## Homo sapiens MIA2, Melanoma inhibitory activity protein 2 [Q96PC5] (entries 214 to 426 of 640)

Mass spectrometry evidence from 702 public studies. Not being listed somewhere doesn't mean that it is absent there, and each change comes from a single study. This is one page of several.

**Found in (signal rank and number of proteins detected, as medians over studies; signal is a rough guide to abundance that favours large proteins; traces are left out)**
bone marrow mesenchymal stromal cells [no. 2500 of 5800 (1 study)]
iPSC-derived endothelial cells [no. 2700 of 6700 (1 study)]
ABC-1 cells [no. 1900 of 3300 (1 study)]
astrocytes (Homo sapiens with Severe acute respiratory syndrome coronavirus 2) [no. 2500 of 5600 (1 study)]
THP-1 cells [no. 2600 of 6000 (11 studies, middle half 2000 to 3000)]
T47D cells [no. 2300 of 4700 (6 studies, 1700 to 3700)]
SW480 and SW620 cells [no. 2000 of 3700 (1 study)]
MFM223 and MDA-MB-231 cells [no. 2800 of 6900 (1 study)]
COR-L24 cells [no. 3100 of 8500 (1 study)]
A549 cells (Homo sapiens with Severe acute respiratory syndrome coronavirus 2) [no. 2200 of 4500 (3 studies, 1200 to 2500)]
bronchial epithelial cells (Homo sapiens with Severe acute respiratory syndrome coronavirus 2) [no. 2400 of 5400 (1 study)]
subcutaneous adipose tissue [no. 2300 of 4800 (2 studies, 2100 to 2500)]
colon mucosa [no. 2300 of 4600 (2 studies, 2000 to 2500)]
HT-1080 cells [no. 3000 of 8200 (1 study)]
iPSC-derived microglia [no. 2700 of 6700 (2 studies, 1800 to 3600)]
HT-29 cells [no. 3000 of 8300 (4 studies, 2400 to 4600)]
MDA-MB-468 cells [no. 2900 of 7400 (2 studies, 2500 to 3300)]
colorectal tumor [no. 3000 of 8000 (2 studies, 3000 to 3100)]
MOLM-13 cells [no. 2900 of 7600 (2 studies, 1900 to 4000)]
SK-OV-3 cells [no. 2400 of 4800 (3 studies, 2300 to 3300)]
substantia nigra [no. 2500 of 5200 (1 study)]
NB1 cells [no. 3100 of 8300 (2 studies, 1600 to 4600)]
T cells [no. 2400 of 5100 (3 studies, 2100 to 3200)]
leukemic stem/progenitor cells [no. 3000 of 7800 (1 study)]
craniopharyngioma [no. 2000 of 3600 (1 study)]
bronchial epithelial cells (Homo sapiens with Severe acute respiratory syndrome-related coronavirus) [no. 2500 of 5400 (1 study)]
HCT116 cells [no. 2800 of 6700 (14 studies, middle half 2500 to 3500)]
lung tumor [no. 2800 of 6800 (2 studies, 1500 to 4200)]
Caco-2 cells (Homo sapiens with Severe acute respiratory syndrome coronavirus 2) [no. 2500 of 5200 (3 studies, 2000 to 2700)]
foreskin fibroblasts [no. 2900 of 7200 (1 study)]
patient-derived tumoroids [no. 2800 of 6600 (1 study)]
U-87 MG cells [no. 3100 of 7900 (2 studies, 2500 to 3700)]
OE19 cells [no. 2000 of 3200 (1 study)]
cardiac fibroblasts [no. 2200 of 3900 (1 study)]
granulosa cells [no. 2500 of 5200 (2 studies, 1600 to 3400)]
SK-N-BE(2) cells (Homo sapiens with Human alphaherpesvirus 3) [no. 2600 of 5600 (1 study)]
synovial fibroblasts [no. 2700 of 6000 (1 study)]
MCF10A cells [no. 3000 of 7300 (4 studies, 2600 to 3900)]
bronchial epithelial cells [no. 2600 of 5500 (1 study)]
hESC-derived organoids [no. 3000 of 7200 (1 study)]
CD4+ CAR-T cells [no. 2500 of 5100 (1 study)]
prostate cancer organoids [no. 3000 of 7100 (1 study)]
prostate cancer cells [no. 3000 of 7100 (3 studies, 550 to 3300)]
KM12SM cells [no. 2900 of 6700 (1 study)]
liver sinusoidal endothelial cells [no. 2900 of 6800 (1 study)]
Ewing sarcoma xenograft tumors (Homo sapiens with Mus musculus) [no. 2700 of 5600 (1 study)]
OVCAR-3 cells [no. 3300 of 8700 (2 studies, 1500 to 5100)]
RH36 cells [no. 2300 of 4300 (1 study)]
colon cancer cells [no. 2800 of 6100 (1 study)]
BeWo b30 cells [no. 2300 of 4000 (1 study)]
MIA PaCa-2 cells [no. 2800 of 6100 (7 studies, 1800 to 3600)]
SF188 cells [no. 1900 of 2800 (1 study)]
Kasumi-1 cells [no. 2800 of 5900 (1 study)]
MD55A3 cells [no. 3200 of 7700 (1 study)]
MCF7-TR cells [no. 2000 of 3100 (1 study)]
T-REx-293 cells [no. 3000 of 7100 (2 studies, 3000 to 3100)]
cancer cell lines [no. 3000 of 6900 (2 studies, 2800 to 3300)]
UT-7 cells [no. 2800 of 5900 (1 study)]
SIG-M5 cells [no. 2800 of 5800 (1 study)]
midbrain organoids [no. 2900 of 6300 (1 study)]
HEK293 cells [no. 3100 of 7000 (29 studies, middle half 2700 to 4200)]
skin fibroblasts [no. 3000 of 6800 (2 studies, 2900 to 3100)]
coronary artery smooth muscle cells [no. 2300 of 3800 (1 study)]
A375 cells [no. 3000 of 6800 (5 studies, 2500 to 5000)]
monocytes [no. 2300 of 3900 (1 study)]
AGS cells [no. 2700 of 5300 (3 studies, 2600 to 3900)]
IGROV1 cells [no. 2600 of 5200 (1 study)]
mobilized peripheral blood CD34+ cells [no. 3400 of 8300 (1 study)]
Jurkat cells [no. 3200 of 7500 (7 studies, 2100 to 5100)]
K562 cells [no. 3100 of 6900 (10 studies, middle half 2800 to 3700)]
HepAD38 cells [no. 2500 of 4400 (1 study)]
BxPC-3 cells [no. 2100 of 3400 (2 studies, 2100 to 2200)]
microglia [no. 3200 of 7200 (1 study)]
dentate gyrus [no. 2600 of 4900 (1 study)]
urothelial tumoroids [no. 2300 of 3800 (1 study)]
hepatic progenitor cells [no. 2200 of 3400 (1 study)]
H4 neuroglioma cells [no. 2200 of 3500 (1 study)]
Caco-2 cells [no. 2700 of 5200 (3 studies, 2100 to 2800)]
LS174T cells [no. 2900 of 6000 (1 study)]
astrocytes [no. 2800 of 5600 (1 study)]
blood neutrophils [no. 2500 of 4300 (5 studies, 1800 to 2700)]
MEG-01 cells [no. 3200 of 7300 (2 studies, 2500 to 3900)]
platelets [no. 2100 of 3100 (1 study)]
BE(2)-C cells [no. 3200 of 7400 (1 study)]
jejunal enterocytes [no. 2900 of 6200 (1 study)]
skin organoid epidermis [no. 3200 of 7100 (1 study)]
AMO-1 cells [no. 2700 of 5300 (1 study)]
embryoid bodies [no. 3200 of 7200 (1 study)]
hepatocyte-like cells [no. 2200 of 3300 (1 study)]
SiHa cells (Homo sapiens with Human papillomavirus type 16) [no. 2400 of 3900 (1 study)]
HEK293T cells [no. 3000 of 6300 (22 studies, middle half 2100 to 4000)]
endothelial colony forming cells [no. 3500 of 8300 (1 study)]
Panc 10.05 cells [no. 2800 of 5500 (1 study)]
GP2d cells [no. 3000 of 6200 (1 study)]
SK-MEL-28 cells [no. 4000 of 11000 (1 study)]
peripheral blood leukemia cells [no. 2900 of 5600 (3 studies, 2800 to 3100)]
ovarian clear cell carcinoma cells [no. 3000 of 6100 (1 study)]
dermal lymphatic endothelial cells [no. 2600 of 4600 (1 study)]
kidney [no. 2600 of 4500 (3 studies, 2300 to 2900)]
MRC-5 cells [no. 3000 of 5900 (1 study)]
SKOV3-IP1 cells [no. 3100 of 6300 (1 study)]
K029A cells [no. 3100 of 6600 (1 study)]
Capan-2 cells [no. 2700 of 4900 (1 study)]
breast [no. 3000 of 5900 (1 study)]
cultured adipocytes [no. 3000 of 6000 (1 study)]
pancreatic cancer cells [no. 3100 of 6300 (3 studies, 490 to 3600)]
induced pluripotent stem cells [no. 3400 of 7800 (12 studies, middle half 3000 to 4700)]
MRC-5 cells (Homo sapiens with Simian adenovirus Y25 with Severe acute respiratory syndrome coronavirus 2) [no. 3000 of 5900 (1 study)]
SNU-423 cells [no. 3200 of 6600 (1 study)]
T24 cells [no. 3400 of 7700 (2 studies, 2600 to 4300)]
KGN cells [no. 2600 of 4600 (2 studies, 2400 to 2900)]
HLE-B3 cells [no. 2700 of 4600 (1 study)]
AML cells [no. 3000 of 5800 (4 studies, 1500 to 3700)]
GAMG cells [no. 3300 of 7000 (2 studies, 3100 to 3400)]
pheochromocytoma cells [no. 2400 of 3600 (1 study)]
peripheral blood AML blasts [no. 2900 of 5500 (1 study)]
PLB-985 cells [no. 3000 of 5900 (1 study)]
A431 cells [no. 3500 of 8000 (2 studies, 2300 to 4700)]
HFF-1 cells (Homo sapiens with Human betaherpesvirus 5) [no. 2800 of 5100 (1 study)]
OECM-1 cells [no. 3200 of 6700 (1 study)]
spleen [no. 2300 of 3200 (1 study)]
HEK293T cells (Homo sapiens with Severe acute respiratory syndrome coronavirus 2) [no. 2900 of 5200 (1 study)]
2-cell embryo [no. 3100 of 6100 (1 study)]
HMy2.C1R cells [no. 3500 of 7700 (1 study)]
RKO cells [no. 3300 of 7000 (5 studies, 1800 to 3700)]
SaOS-2 cells [no. 3300 of 7000 (1 study)]
SH-SY5Y cells [no. 3900 of 9400 (4 studies, 3300 to 5500)]
placenta barrier model [no. 3400 of 7000 (1 study)]
ovarian tumor [no. 3400 of 7300 (3 studies, 2400 to 4600)]
PANC-1 cells [no. 3400 of 7200 (4 studies, 1200 to 5000)]
QH cells [no. 2400 of 3500 (1 study)]
colorectal adenoma [no. 2900 of 5200 (2 studies, 2700 to 3200)]
urothelial tumor cells [no. 2500 of 3700 (1 study)]
MM.1S cells [no. 3100 of 5900 (7 studies, 1200 to 4600)]
sperm [no. 2900 of 5000 (3 studies, 2700 to 3000)]
JHOC-5 cells [no. 3400 of 6900 (2 studies, 3100 to 3700)]
Burkitt lymphoma tumor [no. 2900 of 4900 (1 study)]
intestinal epithelial cell monolayers [no. 3100 of 5500 (1 study)]
vertebra bone marrow [no. 3000 of 5400 (1 study)]
U1 cells (Homo sapiens with Human immunodeficiency virus 1) [no. 3300 of 6400 (1 study)]
A549-ACE2 cells (Homo sapiens with Severe acute respiratory syndrome-related coronavirus) [no. 3100 of 5700 (1 study)]
aortic smooth muscle cells [no. 3000 of 5300 (1 study)]
KM12C cells [no. 3400 of 6800 (1 study)]
HMC3 cells [no. 3700 of 8100 (2 studies, 2200 to 5200)]
colorectal cancer organoids [no. 3300 of 6300 (2 studies, 2600 to 4000)]
PNT1A cells [no. 3000 of 5300 (1 study)]
left atrium [no. 3000 of 5300 (1 study)]
HUVEC [no. 3600 of 7300 (4 studies, 2700 to 4700)]
U-937 cells [no. 3300 of 6400 (3 studies, 2800 to 4600)]
OE33 cells [no. 3100 of 5500 (1 study)]
U2OS cells [no. 3700 of 7800 (6 studies, 2800 to 5600)]
BT-474 cells [no. 3700 of 7700 (2 studies, 3600 to 3800)]
skull bone marrow [no. 2800 of 4300 (1 study)]
ES-2 cells [no. 2900 of 4800 (1 study)]
articular chondrocytes [no. 3600 of 7200 (1 study)]
mesenchymal stem cells [no. 3500 of 6900 (2 studies, 2900 to 4000)]
lymphoma cell lines [no. 4000 of 9100 (1 study)]
cerebral organoids [no. 3700 of 7500 (3 studies, 3200 to 4800)]
OVSAHO cells [no. 3000 of 5000 (1 study)]
HCC1937 cells [no. 2700 of 4100 (1 study)]
WM239A cells [no. 3600 of 7200 (1 study)]
RD cells [no. 3700 of 7700 (2 studies, 2300 to 5100)]
germinal vesicle oocytes [no. 3300 of 6000 (1 study)]
cancer-associated fibroblasts [no. 3500 of 6700 (2 studies)]
EGI-1 cells [no. 3200 of 5800 (1 study)]
JeKo-1 cells [no. 3200 of 5500 (1 study)]
AML blasts [no. 3000 of 5000 (1 study)]
CD4+CCR6+ T cells [no. 3000 of 5000 (1 study)]
patient-derived glioblastoma cells [no. 2800 of 4100 (1 study)]
naive T cells [no. 3200 of 5400 (1 study)]
soleus muscle [no. 3300 of 5800 (1 study)]
heart left ventricle [no. 3200 of 5500 (3 studies, 430 to 4100)]
endometrium [no. 2700 of 4000 (1 study)]
induced neurons [no. 3800 of 7600 (3 studies, 1700 to 3900)]
H9 embryonic stem cells [no. 2900 of 4600 (1 study)]
kidney organoids [no. 2800 of 4200 (1 study)]
HSMM-C3 cells [no. 2800 of 4100 (1 study)]
NIH:OVCAR-3 cells [no. 3100 of 4900 (1 study)]
Flp-In T-REx 293 cells [no. 4000 of 8300 (1 study)]
iPSC-derived cardiac cells [no. 3600 of 6800 (1 study)]
aortic endothelial cells [no. 3400 of 6100 (2 studies, 2500 to 4400)]
glioblastoma cells [no. 4100 of 8700 (2 studies, 3900 to 4300)]
HFF-1 cells [no. 3800 of 7200 (2 studies, 2800 to 4700)]
H4 cells [no. 3200 of 5100 (1 study)]
1321N1 cells [no. 4600 of 11000 (1 study)]
skin tumor [no. 3600 of 6500 (1 study)]
keratinocytes [no. 3100 of 4900 (1 study)]
naive pluripotent stem cells [no. 2900 of 4300 (1 study)]
OPM-2 cells [no. 4000 of 8100 (1 study)]
KURAMOCHI cells [no. 3200 of 5100 (1 study)]
ERα-CALUX cells [no. 3100 of 4700 (1 study)]
right atrium [no. 3300 of 5200 (2 studies, 3200 to 3300)]
HEL cells [no. 3300 of 5500 (1 study)]
A549 cells (Homo sapiens with Influenza B virus) [no. 3300 of 5300 (1 study)]
pancreatic duct-like organoids [no. 2900 of 4200 (1 study)]
organotypic epidermis [no. 3700 of 6700 (1 study)]
LP-1 cells [no. 4100 of 8100 (1 study)]
trophectoderm-like cells [no. 4200 of 8600 (1 study)]
tumor pericytes [no. 3400 of 5600 (1 study)]
blood outgrowth endothelial cells [no. 4100 of 8300 (1 study)]
liver endothelial cells [no. 4200 of 8400 (1 study)]
iPSC-derived cortical neurons [no. 3400 of 5500 (2 studies, 3100 to 3600)]
LM3 cells [no. 3300 of 5300 (1 study)]
BT40 cells [no. 3100 of 4600 (1 study)]
iPSC-derived myoblasts [no. 3500 of 5700 (1 study)]
cortical organoids [no. 3400 of 5500 (2 studies, 2800 to 4000)]
DU145 cells [no. 3600 of 6200 (2 studies, 3200 to 4000)]
cardiac endothelial cells [no. 4200 of 8400 (1 study)]
heart [no. 3000 of 4400 (1 study)]
THP-1 cells (Homo sapiens with Semliki Forest virus) [no. 3300 of 4900 (1 study)]
liver metastasis [no. 3900 of 7000 (1 study)]
Merkel cell carcinoma xenograft tumor (Homo sapiens with Mus musculus) [no. 4800 of 11000 (1 study)]
SEM cells [no. 4200 of 8100 (1 study)]